Title: Negative-mode polar metabolites in differentiated mouse podocytes carrying a control vector

A conditionally immortalized mouse podocyte line was grown at 33°C with interferon-gamma and then differentiated at 37°C without it. These cells carry an empty pLKO vector and serve as the control for a study of the long noncoding RNA Tug1 and its partner PGC-1α, a master regulator of mitochondrial biogenesis. Whole-cell extracts in cold methanol were measured by negative-mode LC-MS, which favours acidic metabolites such as organic acids, sugar phosphates and nucleotides.

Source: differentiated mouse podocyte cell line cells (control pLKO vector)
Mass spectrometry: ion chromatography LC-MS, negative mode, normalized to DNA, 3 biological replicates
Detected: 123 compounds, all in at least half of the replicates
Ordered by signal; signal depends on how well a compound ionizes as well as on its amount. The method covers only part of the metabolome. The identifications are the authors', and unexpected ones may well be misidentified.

Glutamic acid
ATP or dGTP
Pyroglutamic acid
Phosphoric acid
Lactic acid
UMP
Citric acid
ADP
UDP-N-acetylglucosamine
UTP
Taurine
Glutathione
Malic acid
Aspartic acid
UDP-N-acetylgalactosamine
Pyrophosphate
AMP
UDP
Sulfate
Glucose
CTP
Glycerol 3-phosphate
Gluconic acid
Glycerophosphoethanolamine
GTP
GDP
Methylmalonic acid
Succinic acid
2-Oxoglutaric acid
GMP
Phosphocreatine
Inosine
CDP
CMP
Ketoleucine
Phosphoethanolamine
Pyruvic acid
Glucose 6-phosphate
Fumaric acid
Isocitric acid
Galactose 1-phosphate
Glucose 1,6-bisphosphate
Glucose 1-phosphate
Fructose 1-phosphate
Sedoheptulose 7-phosphate
Fructose 6-phosphate
Succinic semialdehyde
Mannose 6-phosphate
2-Aminomuconic semialdehyde
gamma-Glutamylglutamic acid
2-Hydroxyglutaric acid
Homocysteinesulfinic acid
Threonic acid
Uridine
2-Phosphoglyceric acid or 3-Phosphoglyceric acid
2-Phosphoglyceric acid
Pantothenic acid
Oxalic acid
CDP-ethanolamine
4-Hydroxyglutamate semialdehyde
cis-Aconitic acid
ADP-ribose
CMP-N-acetylneuraminic acid
GDP-mannose
Phosphoserine
Pyridoxal 5'-phosphate
Orotidine
Cysteinesulfinic acid
6-Phosphogluconic acid
ADP-glucose
Ribonic acid
Ribose 1,5-bisphosphate
N-Acetylaspartic acid
Mannose 1-phosphate
Carbamoylaspartic acid
N-Acetylneuraminic acid
Fructose 1,6-bisphosphate
gamma-Glutamyltaurine
Xanthylic acid
Ribose 5-phosphate
dCTP
2-Hydroxyadipic acid
3-Hydroxy-3-methylglutaric acid
Ribose 1-phosphate
Phosphoenolpyruvic acid
Glutamyl-alanine
IMP
N-Acetylglutamic acid
Orotic acid
Glucuronic acid 1-phosphate
Glutaric acid
Erythrose 4-phosphate
Malonic acid
dCDP
2-Methylglutaric acid
2-Hydroxybutyric acid or 3-Hydroxybutyric acid
N-Acetylglucosamine 1-phosphate
Thiamine pyrophosphate
2-Propylglutaric acid
UDP-glucose
beta-Aspartylglutamic acid
Tartronic acid
NADH
Fructose 2,6-bisphosphate
3-Dehydrogulonic acid
Mesaconic acid
Sedoheptulose 1,7-bisphosphate
dTDP
dADP
N-Acetylglucosamine 6-phosphate
TMP
Galacturonic acid
Glucaric acid
Galactaric acid
5'-Phosphoribosyl-N-formylglycinamide
Uric acid
N-Acetylleucine
dCMP
dUMP
N-Formylmethionine
Cysteic acid
N-Acetylmethionine
N-Acetylcysteine

Glutamate, adenine nucleotides, lactate, citrate and malate rank near the top, along with UDP-N-acetylhexosamines and glutathione. Signal also depends on how well each compound ionizes, so ranks across different compounds are only a rough guide to amount.